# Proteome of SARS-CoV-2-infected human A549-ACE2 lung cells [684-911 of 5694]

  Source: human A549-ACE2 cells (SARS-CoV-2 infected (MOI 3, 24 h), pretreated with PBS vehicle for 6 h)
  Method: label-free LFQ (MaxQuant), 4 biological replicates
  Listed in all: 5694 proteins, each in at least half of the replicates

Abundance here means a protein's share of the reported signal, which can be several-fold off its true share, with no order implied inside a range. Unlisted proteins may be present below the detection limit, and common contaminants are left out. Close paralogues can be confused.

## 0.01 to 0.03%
ABRACL (Costars family protein ABRACL); ACAT2 (Acetyl-CoA acetyltransferase, cytosolic); ACOT2 (Acyl-coenzyme A thioesterase 2, mitochondrial); ACP1 (Low molecular weight phosphotyrosine protein phosphatase); ACTR2 (Actin-related protein 2); ADAM10 (Disintegrin and metalloproteinase domain-containing protein 10); AFG3L2 (Mitochondrial inner membrane m-AAA protease component AFG3L2); AGFG1 (Arf-GAP domain and FG repeat-containing protein 1); AIFM1 (Apoptosis-inducing factor 1, mitochondrial); AIFM2 (Ferroptosis suppressor protein 1); AIMP2 (Aminoacyl tRNA synthase complex-interacting multifunctional protein 2); ALCAM (CD166 antigen); ALDH2 (Aldehyde dehydrogenase, mitochondrial); AP2B1 (AP-2 complex subunit beta); APRT (Adenine phosphoribosyltransferase); ARPC2 (Actin-related protein 2/3 complex subunit 2); ARPC3 (Actin-related protein 2/3 complex subunit 3); ATOX1 (Copper transport protein ATOX1); ATP1A1 (Sodium/potassium-transporting ATPase subunit alpha-1); ATP6V1B2 (V-type proton ATPase subunit B, brain isoform); ATXN2L (Ataxin-2-like protein); B2M (Beta-2-microglobulin); BAG3 (BAG family molecular chaperone regulator 3); BCAT2 (Branched-chain-amino-acid aminotransferase, mitochondrial); BCCIP (BRCA2 and CDKN1A-interacting protein); BCLAF1 (Bcl-2-associated transcription factor 1); BLM (RecQ-like DNA helicase BLM); BLVRA (Biliverdin reductase A).
BUB3 (Mitotic checkpoint protein BUB3); C9orf78 (Splicing factor C9orf78); CAD (Multifunctional protein CAD); CAPRIN1 (Caprin-1); CAVIN1 (Caveolae-associated protein 1); CCAR1 (Cell division cycle and apoptosis regulator protein 1); CD99 (CD99 antigen); CERS2 (Ceramide synthase 2); CHCHD3 (MICOS complex subunit MIC19); CNPY2 (Protein canopy homolog 2); COPB1 (Coatomer subunit beta); CORO1B (Coronin-1B); COX6C (Cytochrome c oxidase subunit 6C); CPSF1 (Cleavage and polyadenylation specificity factor subunit 1); CSNK2B (Casein kinase II subunit beta); CTSD (Cathepsin D); CUX1 (Homeobox protein cut-like 1); CYRIB (CYFIP-related Rac1 interactor B); DAB2 (Disabled homolog 2); DAZAP1 (DAZ-associated protein 1); DCTN2 (Dynactin subunit 2); DCTPP1 (dCTP pyrophosphatase 1); DDX39A (ATP-dependent RNA helicase DDX39A); DHX15 (ATP-dependent RNA helicase DHX15); DKC1 (H/ACA ribonucleoprotein complex subunit DKC1); DLST (Dihydrolipoyllysine-residue succinyltransferase component of 2-oxoglutarate dehydrogenase complex, mitochondrial); DNAJB1 (DnaJ homolog subfamily B member 1); DNAJB11 (DnaJ homolog subfamily B member 11).
DNPH1 (5-hydroxymethyl-dUMP N-hydrolase); DSG2 (Desmoglein-2); DTYMK (Thymidylate kinase); DYNC1I2 (Cytoplasmic dynein 1 intermediate chain 2); ECHS1 (Enoyl-CoA hydratase, mitochondrial); EFTUD2 (116 kDa U5 small nuclear ribonucleoprotein component); EIF1AX/EIF1AY (Eukaryotic translation initiation factor 1A, X-chromosomal); EIF2S2 (Eukaryotic translation initiation factor 2 subunit 2); EIF3C/EIF3CL (Eukaryotic translation initiation factor 3 subunit C); EIF3M (Eukaryotic translation initiation factor 3 subunit M); EIF4E (Eukaryotic translation initiation factor 4E); EIF5B (Eukaryotic translation initiation factor 5B); ELAVL1 (ELAV-like protein 1); ELOB (Elongin-B); ENO2 (Gamma-enolase); ENSA (Alpha-endosulfine); EPRS1 (Bifunctional glutamate/proline--tRNA ligase); ERP44 (Endoplasmic reticulum resident protein 44); ESD (S-formylglutathione hydrolase); ETFB (Electron transfer flavoprotein subunit beta); FAF2 (FAS-associated factor 2); FARSA (Phenylalanine--tRNA ligase alpha subunit); FARSB (Phenylalanine--tRNA ligase beta subunit); FAU (Ubiquitin-like FUBI-ribosomal protein eS30 fusion protein); FTH1 (Ferritin heavy chain); GART (Trifunctional purine biosynthetic protein adenosine-3); GCN1 (Stalled ribosome sensor GCN1); GFPT1 (Glutamine--fructose-6-phosphate aminotransferase [isomerizing] 1).
GLOD4 (Glyoxalase domain-containing protein 4); GLS (Glutaminase kidney isoform, mitochondrial); GLUD1 (Glutamate dehydrogenase 1, mitochondrial); GMPS (GMP synthase [glutamine-hydrolyzing]); GNG5 (Guanine nucleotide-binding protein G(I)/G(S)/G(O) subunit gamma-5); GNPDA1 (Glucosamine-6-phosphate deaminase 1); GPRC5A (Retinoic acid-induced protein 3); H1-0 (Histone H1.0); H1-10 (Histone H1.10); IARS1 (Isoleucine--tRNA ligase, cytoplasmic); IARS2 (Isoleucine--tRNA ligase, mitochondrial); IDH3A (Isocitrate dehydrogenase [NAD] subunit alpha, mitochondrial); IGFBP4 (Insulin-like growth factor-binding protein 4); INTS7 (Integrator complex subunit 7); IPO5 (Importin-5); ITGA6 (Integrin alpha-6); ITPA (Inosine triphosphate pyrophosphatase); KIF3B (Kinesin-like protein KIF3B); KPNA4 (Importin subunit alpha-3); LIMK2 (LIM domain kinase 2); LMNB1 (Lamin-B1); M (Membrane protein) from Severe acute respiratory syndrome coronavirus 2; M6PR (Cation-dependent mannose-6-phosphate receptor); MANF (Mesencephalic astrocyte-derived neurotrophic factor); MAP2K2 (Dual specificity mitogen-activated protein kinase kinase 2); MARS1 (Methionine--tRNA ligase, cytoplasmic); MAVS (Mitochondrial antiviral-signaling protein); MCM2 (DNA replication licensing factor MCM2).
MCM7 (DNA replication licensing factor MCM7); METAP1 (Methionine aminopeptidase 1); METAP2 (Methionine aminopeptidase 2); MGST3 (Glutathione S-transferase 3, mitochondrial); MRPL12 (Large ribosomal subunit protein bL12m); MT-CO2 (Cytochrome c oxidase subunit 2); MTCH2 (Mitochondrial carrier homolog 2); MYBBP1A (Myb-binding protein 1A); MYO1B (Unconventional myosin-Ib); MYO1C (Unconventional myosin-Ic); MYO9A (Unconventional myosin-IXa); NAPA (Alpha-soluble NSF attachment protein); NDUFA8 (NADH dehydrogenase [ubiquinone] 1 alpha subcomplex subunit 8); NDUFS3 (NADH dehydrogenase [ubiquinone] iron-sulfur protein 3, mitochondrial); NEDD8 (Ubiquitin-like protein NEDD8); NIPSNAP1 (Protein NipSnap homolog 1); NMT1 (Glycylpeptide N-tetradecanoyltransferase 1); NOLC1 (Nucleolar and coiled-body phosphoprotein 1); NOP56 (Nucleolar protein 56); NSFL1C (NSFL1 cofactor p47); OVCA2 (Esterase OVCA2); PAFAH1B1 (Platelet-activating factor acetylhydrolase IB subunit beta); PAFAH1B3 (Platelet-activating factor acetylhydrolase IB subunit alpha1); PBXIP1 (Pre-B-cell leukemia transcription factor-interacting protein 1); PDCD6 (Programmed cell death protein 6); PDLIM5 (PDZ and LIM domain protein 5); PELP1 (Proline-, glutamic acid- and leucine-rich protein 1); PES1 (Pescadillo homolog).
PHGDH (D-3-phosphoglycerate dehydrogenase); PHPT1 (14 kDa phosphohistidine phosphatase); PIR (Pirin); PITRM1 (Presequence protease, mitochondrial); PML (Protein PML); PPM1G (Protein phosphatase 1G); PPP2CA (Serine/threonine-protein phosphatase 2A catalytic subunit alpha isoform); PSMA2 (Proteasome subunit alpha type-2); PSMB2 (Proteasome subunit beta type-2); PSMB3 (Proteasome subunit beta type-3); PSMB4 (Proteasome subunit beta type-4); PSMB6 (Proteasome subunit beta type-6); PSMC2 (26S proteasome regulatory subunit 7); PSMC3 (26S proteasome regulatory subunit 6A); PSMC4 (26S proteasome regulatory subunit 6B); PSMC5 (26S proteasome regulatory subunit 8); PSMC6 (26S proteasome regulatory subunit 10B); PSMD1 (26S proteasome non-ATPase regulatory subunit 1); PSMD10 (26S proteasome non-ATPase regulatory subunit 10); PSMD3 (26S proteasome non-ATPase regulatory subunit 3); PSMD6 (26S proteasome non-ATPase regulatory subunit 6); PTRHD1 (Putative peptidyl-tRNA hydrolase PTRHD1); PUF60 (Poly(U)-binding-splicing factor PUF60); RAB14 (Ras-related protein Rab-14); RAB7A (Ras-related protein Rab-7a); RAD23B (UV excision repair protein RAD23 homolog B); RALY (RNA-binding protein Raly); RANBP2 (E3 SUMO-protein ligase RanBP2).
RARS1 (Arginine--tRNA ligase, cytoplasmic); RBM8A (RNA-binding protein 8A); REEP5 (Receptor expression-enhancing protein 5); RNPEP (Aminopeptidase B); RRBP1 (Ribosome-binding protein 1); RSL1D1 (Ribosomal L1 domain-containing protein 1); SAFB2 (Scaffold attachment factor B2); SDCBP (Syntenin-1); SEC31A (Protein transport protein Sec31A); SEC61B (Protein transport protein Sec61 subunit beta); SERPINB1 (Leukocyte elastase inhibitor); SF3B2 (Splicing factor 3B subunit 2); SF3B3 (Splicing factor 3B subunit 3); SF3B4 (Splicing factor 3B subunit 4); SKP1 (S-phase kinase-associated protein 1); SLC2A1 (Solute carrier family 2, facilitated glucose transporter member 1); SLC38A2 (Sodium-coupled neutral amino acid symporter 2); SNX3 (Sorting nexin-3); SPG7 (Mitochondrial inner membrane m-AAA protease component paraplegin); SRP14 (Signal recognition particle 14 kDa protein); SRRM2 (Serine/arginine repetitive matrix protein 2); SRRT (Serrate RNA effector molecule homolog); SRXN1 (Sulfiredoxin-1); SSR4 (Translocon-associated protein subunit delta); STAM (Signal transducing adapter molecule 1); STAT3 (Signal transducer and activator of transcription 3); STOM (Stomatin); STX16 (Syntaxin-16).
STX4 (Syntaxin-4); SUCLG1 (Succinate--CoA ligase [ADP/GDP-forming] subunit alpha, mitochondrial); TARDBP (TAR DNA-binding protein 43); TECR (Very-long-chain enoyl-CoA reductase); TFRC (Transferrin receptor protein 1); TICAM2/TMED7 (TIR domain-containing adapter molecule 2); TIMM50 (Mitochondrial import inner membrane translocase subunit TIM50); TLN2 (Talin-2); TM9SF3 (Transmembrane 9 superfamily member 3); TMA7 (Translation machinery-associated protein 7); TMCO1 (Calcium load-activated calcium channel); TMEM97 (Sigma intracellular receptor 2); TMOD3 (Tropomodulin-3); TMX1 (Thioredoxin-related transmembrane protein 1); TNS3 (Tensin-3); TOMM40 (Mitochondrial import receptor subunit TOM40 homolog); TRAM1 (Translocating chain-associated membrane protein 1); TRAP1 (Heat shock protein 75 kDa, mitochondrial); TST (Thiosulfate sulfurtransferase); TUBA4A (Tubulin alpha-4A chain); TUBB4A (Tubulin beta-4A chain); TUBB6 (Tubulin beta-6 chain); TXNDC17 (Thioredoxin domain-containing protein 17); TXNL1 (Thioredoxin-like protein 1); UBA2 (SUMO-activating enzyme subunit 2); UBFD1 (Ubiquitin domain-containing protein UBFD1); UBQLN1 (Ubiquilin-1); UQCRFS1/UQCRFS1P1 (Cytochrome b-c1 complex subunit Rieske, mitochondrial).
VARS1 (Valine--tRNA ligase); VDAC3 (Non-selective voltage-gated ion channel VDAC3); ZNF207 (BUB3-interacting and GLEBS motif-containing protein ZNF207); ZYX (Zyxin).